**Mouse kidney proteome at 4 weeks compared with 1 week of age (rows 1–462 of 3698)**

Kidneys were collected from C57BL/6J mice of both sexes at 1 and 4 weeks after birth, after saline perfusion, and compared by label-free data-independent acquisition mass spectrometry. In mice, nephron formation ends shortly after birth, and the tubules then mature functionally through weaning.

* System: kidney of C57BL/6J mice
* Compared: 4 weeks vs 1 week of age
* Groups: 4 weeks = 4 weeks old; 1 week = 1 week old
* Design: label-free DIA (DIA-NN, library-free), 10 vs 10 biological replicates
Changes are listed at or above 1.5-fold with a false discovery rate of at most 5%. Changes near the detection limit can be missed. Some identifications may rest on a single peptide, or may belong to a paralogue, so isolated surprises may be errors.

Of 7807 proteins tested, 1913 were higher and 1785 lower in “4 weeks” than in “1 week”.

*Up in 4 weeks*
Gene name,Name,Fold,Consistent replicates
Akr1c21,Aldo-keto reductase family 1 member C21,43x,10/10
Ugt3a1,UDP-glucuronosyltransferase 3A1,39x,10/10
Aldh8a1,2-aminomuconic semialdehyde dehydrogenase,33x,10/10
Akr1c18,Aldo-keto reductase family 1 member C18,31x,10/10
Hsd11b1,11-beta-hydroxysteroid dehydrogenase 1,29x,10/10
Aass,"Alpha-aminoadipic semialdehyde synthase, mitochondrial",24x,10/10
Haao,"3-hydroxyanthranilate 3,4-dioxygenase",24x,10/10
Mettl7a3,Methyltransferase-like 7A3,21x,10/10
Treh,Trehalase,20x,10/10
Dock10,Dedicator of cytokinesis protein 10,20x,3/3
Folh1,Glutamate carboxypeptidase 2,19x,10/10
Kmo,Kynurenine 3-monooxygenase,19x,10/10
Akr1c6,Estradiol 17 beta-dehydrogenase 5,18x,10/10
Slc34a3,Sodium-dependent phosphate transport protein 2C,18x,10/10
Apobec3,DNA dC->dU-editing enzyme APOBEC-3,16x,4/4
Slc51a,Organic solute transporter subunit alpha,16x,10/10
Ces1d,Carboxylesterase 1D,15x,10/10
Cntn1,Contactin-1,15x,2/2
Acox2,Peroxisomal acyl-coenzyme A oxidase 2,15x,10/10
Ugt3a2,UDP-glucuronosyltransferase 3A2,15x,10/10
Gldc,"Glycine dehydrogenase (decarboxylating), mitochondrial",14x,10/10
Xirp2,Xin actin-binding repeat-containing protein 2,14x,5/5
Ces1f,Carboxylesterase 1F,13x,10/10
Inmt,Indolethylamine N-methyltransferase,13x,10/10
Acot12,Acetyl-coenzyme A thioesterase,13x,10/10
Cfap65,Cilia- and flagella-associated protein 65,12x,10/10
Cyp4b1,Cytochrome P450 4B1,12x,10/10
Ces2c,Acylcarnitine hydrolase,12x,10/10
Acsm3,"Acyl-coenzyme A synthetase ACSM3, mitochondrial",11x,9/9
Acsm2,"Acyl-coenzyme A synthetase ACSM2, mitochondrial",11x,10/10
Prodh,"Proline dehydrogenase 1, mitochondrial",11x,10/10
Glod5,Glyoxalase domain-containing protein 5,10x,10/10
Eci3,"Enoyl-CoA delta isomerase 3, peroxisomal",9.9x,10/10
Tstd1,Thiosulfate sulfurtransferase (rhodanese)-like domain-containing 1,9.9x,10/10
Xdh,Xanthine dehydrogenase/oxidase,9.7x,10/10
Uroc1,Urocanate hydratase,9.6x,10/10
Ak4,"Adenylate kinase 4, mitochondrial",9.5x,10/10
Mtatp8,ATP synthase F(0) complex subunit 8,9.3x,10/10
H2-Aa,"H-2 class II histocompatibility antigen, A-K alpha chain",9.2x,10/10
Nccrp1,F-box only protein 50,9.1x,10/10
Slc22a4,Solute carrier family 22 member 4,9.1x,10/10
Slco4c1,Solute carrier organic anion transporter family member 4C1,9.1x,10/10
Hhatl,Protein-cysteine N-palmitoyltransferase HHAT-like protein,9.1x,10/10
Nqo1,NAD(P)H dehydrogenase [quinone] 1,9x,10/10
Glyat,Glycine N-acyltransferase,8.9x,10/10
Slc13a3,Na(+)/dicarboxylate cotransporter 3,8.9x,10/10
Nudt19,Acyl-coenzyme A diphosphatase NUDT19,8.8x,10/10
Isoc2a,Isochorismatase domain-containing protein 2A,8.8x,10/10
Cox7c,"Cytochrome c oxidase subunit 7C, mitochondrial",8.7x,10/10
Ldhd,"Probable D-lactate dehydrogenase, mitochondrial",8.6x,10/10
Prelp,Prolargin,8.5x,10/10
Dqx1,ATP-dependent RNA helicase homolog DQX1,8.5x,2/2
Nat8,N-acetyltransferase 8,8.3x,10/10
Gnmt,Glycine N-methyltransferase,8.1x,10/10
Ca3,Carbonic anhydrase 3,8.1x,10/10
Slc17a3,"Solute carrier family 17 (sodium phosphate), member 3",8x,10/10
Wrn,Bifunctional 3'-5' exonuclease/ATP-dependent helicase WRN,8x,9/9
Alpl,"Alkaline phosphatase, tissue-nonspecific isozyme",7.9x,10/10
Slc5a3,Sodium/myo-inositol cotransporter,7.9x,10/10
Fmo4,Dimethylaniline monooxygenase [N-oxide-forming] 4,7.9x,10/10
Acmsd,2-amino-3-carboxymuconate-6-semialdehyde decarboxylase,7.9x,10/10
Rb1cc1,RB1-inducible coiled-coil protein 1,7.9x,6/7
Dglucy,"D-glutamate cyclase, mitochondrial",7.8x,10/10
Gstk1,Glutathione S-transferase kappa 1,7.7x,10/10
Slc67a1,Solute carrier family 22 member 18,7.6x,10/10
Gfra2,GDNF family receptor alpha-2,7.6x,7/7
Nat8f1,N-acetyltransferase 8F1,7.6x,10/10
Acsm5,"Acyl-coenzyme A synthetase ACSM5, mitochondrial",7.5x,10/10
Me1,NADP-dependent malic enzyme,7.5x,10/10
Epb41l3,Band 4.1-like protein 3,7.5x,10/10
Slc7a13,Solute carrier family 7 member 13,7.4x,5/5
Hsd3b2,3 beta-hydroxysteroid dehydrogenase/Delta 5-->4-isomerase type 2,7.4x,10/10
Khk,Ketohexokinase,7.4x,10/10
Slc6a19,Sodium-dependent neutral amino acid transporter B(0)AT1,7.1x,10/10
Ugt1a9,UDP-glucuronosyltransferase 1A9,7.1x,10/10
Acnat1,Acyl-coenzyme A amino acid N-acyltransferase 1,7x,10/10
Slc27a2,Long-chain fatty acid transport protein 2,7x,10/10
Gimap9,GTPase IMAP family member 9,6.9x,2/2
Slc22a1,Solute carrier family 22 member 1,6.9x,10/10
Hgd,"Homogentisate 1,2-dioxygenase",6.9x,10/10
Slc13a2,Solute carrier family 13 member 2,6.7x,10/10
Ephx2,Bifunctional epoxide hydrolase 2,6.7x,10/10
Slc5a11,Sodium/myo-inositol cotransporter 2,6.7x,10/10
Ddc,Aromatic-L-amino-acid decarboxylase,6.7x,10/10
Fcgr2,Low affinity immunoglobulin gamma Fc region receptor II,6.4x,10/10
Keg1,Glycine N-acyltransferase-like protein Keg1,6.4x,10/10
Gstm1,Glutathione S-transferase Mu 1,6.4x,10/10
Slc22a12,Solute carrier family 22 member 12,6.4x,10/10
Aspdh,Aspartate dehydrogenase domain-containing protein,6.4x,10/10
Mgam,Maltase-glucoamylase,6.2x,10/10
Serpina3k,Serine protease inhibitor A3K,6.2x,10/10
Slc6a18,Sodium-dependent neutral amino acid transporter B(0)AT3,6.2x,10/10
Cltrn,Collectrin,6.2x,10/10
Hao2,2-Hydroxyacid oxidase 2,6.1x,10/10
Slc5a2,Sodium/glucose cotransporter 2,6x,10/10
Slc22a5,Organic cation/carnitine transporter 2,5.9x,10/10
Slc22a26,"Solute carrier family 22 (organic cation transporter), member 26",5.9x,8/8
Acox1,Peroxisomal acyl-coenzyme A oxidase 1,5.8x,10/10
Bdh1,"D-beta-hydroxybutyrate dehydrogenase, mitochondrial",5.8x,10/10
Fah,Fumarylacetoacetase,5.7x,10/10
Ca14,Carbonic anhydrase 14,5.6x,10/10
Cat,Catalase,5.6x,10/10
Acy3,N-acyl-aromatic-L-amino acid amidohydrolase (carboxylate-forming),5.6x,10/10
Coq10a,Coenzyme Q10A,5.6x,10/10
Cox7a1,"Cytochrome c oxidase subunit 7A1, mitochondrial",5.6x,10/10
Rubcnl,Protein associated with UVRAG as autophagy enhancer,5.5x,3/3
Gstt1,Glutathione S-transferase theta-1,5.5x,10/10
Sult1d1,Sulfotransferase 1 family member D1,5.5x,10/10
Oat,"Ornithine aminotransferase, mitochondrial",5.5x,10/10
Gpx1,Glutathione peroxidase 1,5.5x,10/10
Aldh1l1,Cytosolic 10-formyltetrahydrofolate dehydrogenase,5.5x,10/10
Kyat3,Kynurenine--oxoglutarate transaminase 3,5.5x,10/10
Cyp4a14,Cytochrome P450 4A14,5.4x,10/10
Sod2,"Superoxide dismutase [Mn], mitochondrial",5.4x,10/10
Slc2a5,"Solute carrier family 2, facilitated glucose transporter member 5",5.4x,10/10
Dmgdh,"Dimethylglycine dehydrogenase, mitochondrial",5.4x,10/10
Asb13,Ankyrin repeat and SOCS box protein 13,5.3x,6/6
Acot11,Acyl-coenzyme A thioesterase 11,5.3x,10/10
Oas1a,2'-5'-oligoadenylate synthase 1A,5.3x,8/8
Echdc2,"Enoyl-CoA hydratase domain-containing protein 2, mitochondrial",5.3x,10/10
Mettl7a1,Methyltransferase-like 7A1,5.3x,10/10
Ddo,D-aspartate oxidase,5.3x,10/10
Acad11,Acyl-CoA dehydrogenase family member 11,5.3x,10/10
Kcnj1,ATP-sensitive inward rectifier potassium channel 1,5.2x,10/10
Pbld1,Phenazine biosynthesis-like domain-containing protein 1,5.2x,10/10
Gk,Glycerol kinase,5.2x,10/10
Slc6a13,Sodium- and chloride-dependent GABA transporter 2,5.2x,10/10
Ethe1,"Persulfide dioxygenase ETHE1, mitochondrial",5.2x,10/10
Ncam2,Neural cell adhesion molecule 2,5.2x,10/10
Rdh16,Retinol dehydrogenase 16,5.2x,10/10
Slc25a35,Solute carrier family 25 member 35,5.2x,10/10
Q9D8L0,Uncharacterized protein C11orf52 homolog,5.2x,8/8
Slc43a2,Large neutral amino acids transporter small subunit 4,5.1x,10/10
Coq8a,"Atypical kinase COQ8A, mitochondrial",5.1x,10/10
Sord,Sorbitol dehydrogenase,5.1x,10/10
Ugt1a7,UDP-glucuronosyltransferase 1A7,5x,10/10
Slc4a4,Electrogenic sodium bicarbonate cotransporter 1,5x,10/10
Klk1,Kallikrein-1,5x,10/10
Htatip2,Protein HTATIP2,5x,9/9
Cd300lg,CMRF35-like molecule 9,4.9x,10/10
Slc6a6,Sodium- and chloride-dependent taurine transporter,4.9x,10/10
Upb1,Beta-ureidopropionase,4.9x,10/10
Prkd3,Serine/threonine-protein kinase D3,4.9x,3/3
Slc19a1,Reduced folate transporter,4.9x,10/10
Slc10a2,Ileal sodium/bile acid cotransporter,4.8x,10/10
Slc47a1,Multidrug and toxin extrusion protein 1,4.8x,10/10
Dhtkd1,2-oxoadipate dehydrogenase complex component E1,4.8x,10/10
Slc16a7,Monocarboxylate transporter 2,4.8x,10/10
Bst1,ADP-ribosyl cyclase/cyclic ADP-ribose hydrolase 2,4.8x,10/10
Cyp4a10,Cytochrome P450 4A10,4.8x,10/10
Mpc1,Mitochondrial pyruvate carrier 1,4.8x,10/10
Cisd1,CDGSH iron-sulfur domain-containing protein 1,4.7x,10/10
Glul,Glutamine synthetase,4.7x,10/10
Enpp6,Glycerophosphocholine cholinephosphodiesterase ENPP6,4.7x,10/10
Hagh,"Hydroxyacylglutathione hydrolase, mitochondrial",4.7x,10/10
Fxyd2,Sodium/potassium-transporting ATPase subunit gamma,4.7x,10/10
Ehhadh,Peroxisomal bifunctional enzyme,4.6x,10/10
Mpp1,55 kDa erythrocyte membrane protein,4.6x,10/10
Nt5e,5'-nucleotidase,4.6x,10/10
Acox3,Peroxisomal acyl-coenzyme A oxidase 3,4.6x,10/10
Slc22a6,Solute carrier family 22 member 6,4.6x,10/10
Slc23a1,Solute carrier family 23 member 1,4.6x,10/10
Chchd10,Coiled-coil-helix-coiled-coil-helix domain-containing 10,4.6x,10/10
Abat,"4-aminobutyrate aminotransferase, mitochondrial",4.6x,10/10
Atp1b1,Sodium/potassium-transporting ATPase subunit beta-1,4.6x,10/10
Cryab,Alpha-crystallin B chain,4.5x,10/10
Hpd,4-hydroxyphenylpyruvate dioxygenase,4.5x,10/10
Gsta3,Glutathione S-transferase A3,4.5x,10/10
Chdh,"Choline dehydrogenase, mitochondrial",4.5x,10/10
Cox7a2,"Cytochrome c oxidase subunit 7A2, mitochondrial",4.5x,10/10
Ivd,"Isovaleryl-CoA dehydrogenase, mitochondrial",4.5x,10/10
Slc6a11,Sodium- and chloride-dependent GABA transporter 3,4.5x,10/10
Arg2,"Arginase-2, mitochondrial",4.5x,10/10
Reep6,Receptor expression-enhancing protein 6,4.4x,10/10
Cyp51a1,Lanosterol 14-alpha demethylase,4.4x,10/10
Slc16a10,Monocarboxylate transporter 10,4.4x,10/10
Hnmt,Histamine N-methyltransferase,4.4x,10/10
Nampt,Nicotinamide phosphoribosyltransferase,4.4x,10/10
Bbs1,BBSome complex member BBS1,4.4x,10/10
Aacs,Acetoacetyl-CoA synthetase,4.3x,10/10
Kdm4a,Lysine-specific demethylase 4A,4.3x,7/7
Sdr39u1,Epimerase family protein SDR39U1,4.3x,10/10
Ephb6,Ephrin type-B receptor 6,4.3x,3/3

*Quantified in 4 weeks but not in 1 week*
Gene,Description,Replicates detected
Mpv17l,Mpv17-like protein,10/10
Fabp1,"Fatty acid-binding protein, liver",10/10
Slc38a3,Sodium-coupled neutral amino acid transporter 3,10/10
Serpina5,Plasma serine protease inhibitor,10/10
Bcat1,"Branched-chain-amino-acid aminotransferase, cytosolic",10/10
Slc51b,Organic solute transporter subunit beta,10/10
Prom2,Prominin-2,10/10
Ighm,Immunoglobulin heavy constant mu,10/10
Nol3,Nucleolar protein 3,10/10
Coq10b,"Coenzyme Q-binding protein COQ10 homolog B, mitochondrial",10/10
C4bpa,C4b-binding protein,10/10
Cyp2d9,Cytochrome P450 2D9,8/10
Srxn1,Sulfiredoxin-1,10/10
Guca2b,Guanylate cyclase activator 2B,10/10
Acnat2,Acyl-coenzyme A amino acid N-acyltransferase 2,10/10
St8sia1,"Alpha-N-acetylneuraminide alpha-2,8-sialyltransferase",10/10
Dnase1,Deoxyribonuclease-1,9/10
Ca5a,"Carbonic anhydrase 5A, mitochondrial",10/10
Lsamp,Limbic system-associated membrane protein,8/10
Reg1,Lithostathine-1,10/10
Gbp6,Guanylate-binding protein 6,9/10
Orm1,Alpha-1-acid glycoprotein 1,10/10
Cd74,H-2 class II histocompatibility antigen gamma chain,10/10
Rhof,Rho-related GTP-binding protein RhoF,10/10
Cdo1,Cysteine dioxygenase type 1,9/10
Ido2,"Indoleamine 2,3-dioxygenase 2",8/10
Smim22,Small integral membrane protein 22,10/10
Nudt6,Nucleoside diphosphate-linked moiety X motif 6,10/10
Baat,Bile acid-CoA:amino acid N-acyltransferase,9/10
Cyp2t4,"Cytochrome P450, family 2, subfamily t, polypeptide 4",9/10
Cfhr4,Complement factor H-related 4,9/10
Gys2,"Glycogen [starch] synthase, liver",10/10
Defa20,Alpha-defensin 20,9/10
Slc22a22,Solute carrier family 22 member 22,10/10
Ifit2,Interferon-induced protein with tetratricopeptide repeats 2,10/10
Q0VG49,Uncharacterized protein C15orf61 homolog,10/10
Slco2b1,Solute carrier organic anion transporter family member 2B1,9/10
Agmo,Alkylglycerol monooxygenase,10/10
Ceacam2,Cell adhesion molecule CEACAM2,8/10

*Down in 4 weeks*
Symbol,Name,Fold,Consistent replicates
Cdkn1c,Cyclin-dependent kinase inhibitor 1C,18x,8/8
Ighg2b,Immunoglobulin heavy constant gamma 2B,13x,10/10
Basp1,Brain acid soluble protein 1,12x,10/10
Igf2bp1,Insulin-like growth factor 2 mRNA-binding protein 1,12x,5/5
Ighg2c,Immunoglobulin heavy constant gamma 2C,12x,10/10
Thrsp,Thyroid hormone-inducible hepatic protein,11x,8/8
Aldh1a2,Retinal dehydrogenase 2,11x,10/10
Fstl1,Follistatin-related protein 1,11x,4/4
Cps1,"Carbamoyl-phosphate synthase [ammonia], mitochondrial",11x,9/9
Kcnq1,Potassium voltage-gated channel subfamily KQT member 1,8.8x,6/6
Mcm6,DNA replication licensing factor MCM6,8.7x,10/10
Igfbp2,Insulin-like growth factor-binding protein 2,8.7x,6/6
Ncam1,Neural cell adhesion molecule 1,8.6x,10/10
Ngfr,Tumor necrosis factor receptor superfamily member 16,8.5x,2/2
Mcm7,DNA replication licensing factor MCM7,8.5x,10/10
Marcksl1,MARCKS-related protein,8.4x,10/10
Igkc,Immunoglobulin kappa constant,8.3x,9/9
Fkbp10,Peptidyl-prolyl cis-trans isomerase FKBP10,8x,10/10
Mcm5,DNA replication licensing factor MCM5,7.7x,10/10
Frem2,FRAS1-related extracellular matrix protein 2,7.2x,4/4
Apoa4,Apolipoprotein A-IV,7.2x,10/10
H1f10,"H1 histone family, member X",6.8x,10/10
Mcm2,DNA replication licensing factor MCM2,6.8x,10/10
Mcm3,DNA replication licensing factor MCM3,6.5x,10/10
Znf428,Zinc finger protein 428,6.4x,2/2
Rcn1,Reticulocalbin-1,6.4x,10/10
Ptk7,Inactive tyrosine-protein kinase 7,6.3x,10/10
Arxes1/Arxes2,Adipocyte-related X-chromosome expressed sequence 1,6.2x,4/4
Tubb4a,Tubulin beta-4A chain,6.2x,10/10
Mfap2,Microfibrillar-associated protein 2,6x,9/9
Igkv4-57,Immunoglobulin kappa variable 4-57,5.9x,3/3
Pcdhgc3,Protocadherin gamma C3,5.8x,2/2
Dnmt3a,DNA (cytosine-5)-methyltransferase 3A,5.7x,10/10
Sh3pxd2b,SH3 and PX domain-containing protein 2B,5.5x,8/8
Gpc6,Glypican-6,5.5x,8/8
Cdh11,Cadherin-11,5.4x,5/5
Fbln2,Fibulin-2,5.4x,10/10
Phf21a,PHD finger protein 21A,5.3x,3/3
Mcm4,DNA replication licensing factor MCM4,5.3x,10/10
Itih3,Inter-alpha-trypsin inhibitor heavy chain H3,5.3x,3/3
Top2a,DNA topoisomerase 2-alpha,5.3x,4/4
Col1a2,Collagen alpha-2(I) chain,5.3x,10/10
Maged2,MAGE family member D2,5.3x,10/10
Gpx7,Glutathione peroxidase 7,5.2x,9/9
Serpine2,Glia-derived nexin,5.1x,7/7
Glipr2,Golgi-associated plant pathogenesis-related protein 1,5x,10/10
Obp1a,Odorant-binding protein 1a,5x,3/3
Thsd4,Thrombospondin type-1 domain-containing protein 4,4.9x,8/8
Sftpb,Pulmonary surfactant-associated protein B,4.9x,6/6
Col1a1,Collagen alpha-1(I) chain,4.9x,10/10
Sema5a,Semaphorin-5A,4.9x,4/4
Stmn1,Stathmin,4.9x,10/10
Cirbp,Cold-inducible RNA-binding protein,4.9x,10/10
Meis1,Homeobox protein Meis1,4.8x,3/3
Lama1,Laminin subunit alpha-1,4.8x,10/10
Nle1,Notchless protein homolog 1,4.8x,2/2
Islr,Immunoglobulin superfamily containing leucine-rich repeat protein,4.8x,6/6
Smtnl2,Smoothelin-like protein 2,4.8x,9/9
2410002F23Rik,RIKEN cDNA 2410002F23 gene,4.8x,6/6
Nid2,Nidogen-2,4.8x,10/10
Ikbip,Inhibitor of nuclear factor kappa-B kinase-interacting protein,4.7x,10/10
Itih2,Inter-alpha-trypsin inhibitor heavy chain H2,4.7x,10/10
Brd7,Bromodomain-containing protein 7,4.7x,7/7
Npnt,Nephronectin,4.7x,10/10
Igf2bp2,Insulin-like growth factor 2 mRNA-binding protein 2,4.7x,9/9
Hmga2,High mobility group protein HMGI-C,4.6x,10/10
Smap,Small acidic protein,4.6x,10/10
Marcks,Myristoylated alanine-rich C-kinase substrate,4.5x,10/10
Fscn1,Fascin,4.5x,10/10
Arb2a,Cotranscriptional regulator ARB2A,4.5x,2/2
Igkv17-121,Immunoglobulin kappa variable 17-127,4.5x,3/3
Stmn2,Stathmin-2,4.5x,5/5
Ahsg,Alpha-2-HS-glycoprotein,4.4x,10/10
Fn1,Fibronectin,4.4x,10/10
Gda,Guanine deaminase,4.4x,10/10
Spats2l,SPATS2-like protein,4.4x,3/3
Col12a1,Collagen alpha-1(XII) chain,4.4x,10/10
Lamb1,Laminin subunit beta-1,4.4x,10/10
Ckap4,Cytoskeleton-associated protein 4,4.4x,10/10
Pcna,Proliferating cell nuclear antigen,4.4x,10/10
Ighv1-42,Immunoglobulin heavy variable V1-42,4.3x,9/9
H1-1,Histone H1.1,4.3x,10/10
Col4a1,Collagen alpha-1(IV) chain,4.3x,10/10
Ighg1,"Ig gamma-1 chain C region, membrane-bound form",4.3x,4/4
Rflnb,Refilin-B,4.3x,5/5
Tia1,Cytotoxic granule associated RNA binding protein TIA1,4.3x,8/8
Negr1,Neuronal growth regulator 1,4.2x,4/4
Lamc1,Laminin subunit gamma-1,4.2x,10/10
Serpinh1,Serpin H1,4.2x,10/10
Phgdh,D-3-phosphoglycerate dehydrogenase,4.2x,10/10
H1-3,Histone H1.3,4.2x,10/10
Selenon,Selenoprotein N,4.2x,2/2
Mdk,Midkine,4.2x,9/9
Vangl2,Vang-like protein 2,4.2x,3/3
Col4a2,Collagen alpha-2(IV) chain,4.1x,10/10
Nt5dc2,5'-nucleotidase domain-containing 2,4.1x,10/10
Eif4ebp2,Eukaryotic translation initiation factor 4E-binding protein 2,4.1x,2/2
Pou2f1,"POU domain, class 2, transcription factor 1",4.1x,6/6
Rbm3,RNA-binding protein 3,4.1x,10/10
Rbp1,Retinol-binding protein 1,4.1x,10/10
Reck,Reversion-inducing cysteine-rich protein with Kazal motifs,4x,10/10
Jpt1,Jupiter microtubule associated homolog 1,4x,2/2
Smyd2,N-lysine methyltransferase SMYD2,4x,2/2
Ltbp1,Latent-transforming growth factor beta-binding protein 1,3.9x,4/4
Foxc1,Forkhead box protein C1,3.9x,2/2
Spire1,Protein spire homolog 1,3.9x,4/4
Arap1,"Arf-GAP with Rho-GAP domain, ANK repeat and PH domain-containing protein 1",3.9x,10/10
Col5a1,Collagen alpha-1(V) chain,3.9x,10/10
Postn,Periostin,3.9x,10/10
Pmp2,Myelin P2 protein,3.8x,10/10
Apaf1,Apoptotic protease-activating factor 1,3.8x,6/6
Ccdc190,Coiled-coil domain-containing protein 190,3.8x,2/2
Hmgb2,High mobility group protein B2,3.8x,10/10
Atf7ip,Activating transcription factor 7-interacting protein 1,3.8x,5/5
Akap12,A-kinase anchor protein 12,3.8x,10/10
H2-Eb1,"H-2 class II histocompatibility antigen, E-B beta chain",3.7x,5/5
Cul7,Cullin-7,3.7x,5/5
Tbpl1,TATA box-binding protein-like 1,3.7x,7/7
Dda1,DET1- and DDB1-associated protein 1,3.7x,3/3
Slc27a3,Long-chain fatty acid transport protein 3,3.7x,3/3
Flrt2,Leucine-rich repeat transmembrane protein FLRT2,3.7x,6/6
Or14c40,Olfactory receptor Olfr293,3.7x,3/3
Grb10,Growth factor receptor-bound protein 10,3.7x,10/10
Igkv10-95,Immunoglobulin kappa variable 10-95,3.7x,2/2
Fzd7,Frizzled-7,3.7x,9/9
P3h4,Endoplasmic reticulum protein SC65,3.6x,8/8
Tmprss7,Transmembrane protease serine 7,3.6x,2/2
Rcn3,Reticulocalbin-3,3.6x,10/10
Cntfr,Ciliary neurotrophic factor receptor subunit alpha,3.6x,2/2
Alcam,CD166 antigen,3.6x,10/10
Epdr1,Mammalian ependymin-related protein 1,3.6x,10/10
Ighv5-17,Immunoglobulin heavy variable 5-17,3.6x,2/2
Rbmxl1,"RNA binding motif protein, X-linked-like-1",3.6x,10/10
Rpl22l1,Ribosomal protein eL22-like 1,3.6x,10/10
Elf1,ETS-related transcription factor Elf-1,3.5x,4/4
Trim28,Transcription intermediary factor 1-beta,3.5x,10/10
Pla2g4a,Cytosolic phospholipase A2,3.5x,10/10
Edc3,Enhancer of mRNA-decapping protein 3,3.5x,4/4
Flnc,Filamin-C,3.5x,10/10
Pbx1,Pre-B-cell leukemia transcription factor 1,3.5x,10/10
Asf1a,Histone chaperone ASF1A,3.5x,8/8
Golim4,Golgi integral membrane protein 4,3.5x,7/7
H1-5,Histone H1.5,3.5x,10/10
Cep131,Centrosomal protein of 131 kDa,3.5x,5/5
Sulf1,Extracellular sulfatase Sulf-1,3.4x,10/10
Ptgds,Prostaglandin-H2 D-isomerase,3.4x,10/10
Itga8,Integrin alpha-8,3.4x,10/10
Nfat5,Nuclear factor of activated T-cells 5,3.4x,7/7
Gbp3,Guanylate-binding protein 3,3.4x,7/7
Igf2bp3,Insulin-like growth factor 2 mRNA-binding protein 3,3.4x,8/8
Rrm2,Ribonucleoside-diphosphate reductase subunit M2,3.4x,4/5
Prdm16,Histone-lysine N-methyltransferase PRDM16,3.4x,9/9
Nmral1,NmrA-like family domain-containing protein 1,3.4x,10/10
Cdk2,Cyclin-dependent kinase 2,3.3x,5/5
Prmt1,Protein arginine N-methyltransferase 1,3.3x,10/10
Lama5,Laminin subunit alpha-5,3.3x,10/10
Dnmt1,DNA (cytosine-5)-methyltransferase 1,3.3x,10/10
Mideas,Mitotic deacetylase-associated SANT domain protein,3.3x,4/4
Lig1,DNA ligase 1,3.3x,4/4
Mrtfa,Myocardin-related transcription factor A,3.3x,3/3
Taf8,Transcription initiation factor TFIID subunit 8,3.3x,7/7
Fen1,Flap endonuclease 1,3.3x,10/10
Kng1,Kininogen-1,3.3x,10/10
Bhmt,Betaine--homocysteine S-methyltransferase 1,3.3x,10/10
Septin5,Septin-5,3.3x,10/10
Cldn5,Claudin-5,3.3x,3/3
Pom121,Nuclear envelope pore membrane protein POM 121,3.3x,4/4
Thy1,Thy-1 membrane glycoprotein,3.2x,10/10
Rcc2,Protein RCC2,3.2x,10/10
Stk11ip,Serine/threonine-protein kinase 11-interacting protein,3.2x,4/4
Nsmce3,Non-structural maintenance of chromosomes element 3 homolog,3.2x,8/8
Ehmt1,Histone-lysine N-methyltransferase EHMT1,3.2x,4/4
Nme4,"Nucleoside diphosphate kinase, mitochondrial",3.2x,9/10
Spats2,Spermatogenesis-associated serine-rich protein 2,3.2x,10/10
Colec12,Collectin-12,3.2x,10/10
Il6st,Interleukin-6 receptor subunit beta,3.2x,8/8
Gpx8,Probable glutathione peroxidase 8,3.2x,10/10
Txndc5,Thioredoxin domain-containing protein 5,3.2x,10/10
Hnrnpa1,Heterogeneous nuclear ribonucleoprotein A1,3.2x,10/10
Fbn1,Fibrillin-1,3.2x,10/10
Ccdc102a,Coiled-coil domain-containing protein 102A,3.2x,2/2
Fnbp4,Formin-binding protein 4,3.1x,10/10

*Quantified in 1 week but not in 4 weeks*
Symbol,Protein,Replicates detected
Mest,Mesoderm-specific transcript protein,10/10
Ddias,DNA damage-induced apoptosis suppressor protein,8/10
Ccdc138,Coiled-coil domain-containing protein 138,9/10
Ighg3,Immunoglobulin heavy constant gamma 3,10/10
Pdia2,Protein disulfide-isomerase A2,9/10
Igkv5-39,Immunoglobulin kappa variable 5-39,10/10
Atp2b2,Plasma membrane calcium-transporting ATPase 2,10/10
Lbh,Protein LBH,9/10
Zc3hav1l,Zinc finger CCCH-type antiviral protein 1-like,10/10
Ttc33,Tetratricopeptide repeat protein 33,9/10
Dclk1,Serine/threonine-protein kinase DCLK1,10/10
Dpysl5,Dihydropyrimidinase-related protein 5,10/10
Meaf6,Chromatin modification-related protein MEAF6,8/10
Snca,Alpha-synuclein,10/10
Cstdc4,Cystatin domain-containing 4,10/10
Cdkn2aipnl,CDKN2AIP N-terminal-like protein,9/10
Bicc1,Protein bicaudal C homolog 1,10/10
Igf2,Insulin-like growth factor 2,10/10
Pir,Pirin,10/10
Hsd17b2,Estradiol 17-beta-dehydrogenase 2,8/10
Nab1,NGFI-A-binding protein 1,10/10
Fbxw8,F-box/WD repeat-containing protein 8,10/10
Dcdc2,Doublecortin domain-containing protein 2,10/10
Igkv10-96,Immunoglobulin kappa variable 10-96,10/10
Kctd15,BTB/POZ domain-containing protein KCTD15,10/10
Tspan13,Tetraspanin-13,10/10
Cks1b,Cyclin-dependent kinases regulatory subunit 1,10/10
Crabp1,Cellular retinoic acid-binding protein 1,10/10
Casp2,Caspase-2,10/10
Hic1,Hypermethylated in cancer 1 protein,10/10
Ighv10-3,Immunoglobulin heavy variable V10-3,9/10
Crtc1,CREB-regulated transcription coactivator 1,10/10
Dlk1,Protein delta homolog 1,10/10
Jph2,Junctophilin-2,9/10
Pax8,Paired box protein Pax-8,9/10
Zdhhc13,Palmitoyltransferase ZDHHC13,10/10
Lrrc20,Leucine-rich repeat-containing protein 20,10/10
Stfa2,Stefin-2,10/10
Ly6h,Lymphocyte antigen 6H,10/10
Ripk3,Receptor-interacting serine/threonine-protein kinase 3,10/10
Syk,Tyrosine-protein kinase SYK,8/10
Brms1l,Breast cancer metastasis-suppressor 1-like protein,10/10
Sorcs2,VPS10 domain-containing receptor SorCS2,10/10
Hdc,Histidine decarboxylase,10/10
Ldb1,LIM domain-binding protein 1,10/10
Matn2,Matrilin-2,10/10
Chaf1a,Chromatin assembly factor 1 subunit A,9/10
Apcs,Serum amyloid P-component,10/10
Sting1,Stimulator of interferon genes protein,10/10
Ift25,Intraflagellar transport protein 25 homolog,8/10
Thbs2,Thrombospondin-2,10/10
Ahdc1,Transcription factor Gibbin,10/10
Kdelr3,ER lumen protein-retaining receptor 3,10/10
Tead3,Transcriptional enhancer factor TEF-5,10/10
Chit1,Chitotriosidase-1,9/10
Vgll4,Transcription cofactor vestigial-like protein 4,10/10
Uggt2,UDP-glucose glycoprotein glucosyltransferase 2,10/10
Rbm33,RNA-binding protein 33,10/10

Metabolic and transport proteins of mature tubules rise strongly, including Slc34a3, trehalase, Folh1, Acox2, Ugt3a1 and aldo-keto reductases, and peroxisomal and mitochondrial proteins generally increase. Proliferation markers such as MCM2, MCM3, MCM5, MCM6 and MCM7 and the growth-related Cdkn1c and Igf2bp1 fall. Immunoglobulin chains also decline, which may reflect the loss of maternally derived antibody after weaning.